**Arginine methyltransferase 3 (APZ42_017013) in Daphnia magna**

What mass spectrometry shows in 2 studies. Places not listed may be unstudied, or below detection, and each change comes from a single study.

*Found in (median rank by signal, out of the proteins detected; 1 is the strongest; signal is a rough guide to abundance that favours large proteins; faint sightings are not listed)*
whole organism: no. 1100 of 2300 (1 study)
whole body: no. 1600 of 4400 (1 study)
gut: no. 1900 of 5000 (1 study)